# Danio rerio aqp3a (Aquaglyceroporin-3)

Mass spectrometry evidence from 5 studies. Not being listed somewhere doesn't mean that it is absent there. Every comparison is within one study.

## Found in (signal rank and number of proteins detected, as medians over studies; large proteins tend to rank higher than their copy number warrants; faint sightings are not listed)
- larval trunk — #650 of 5700 (1 study)
- eye — #780 of 2700 (1 study)
- embryo — #800 of 1500 (1 study)
- sperm — #2600 of 4700 (1 study)
- atrium — #3100 of 5300 (1 study)

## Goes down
- bbs1 knockout vs wild type [whole eyes of adult zebrafish]: 2.5× (n=4)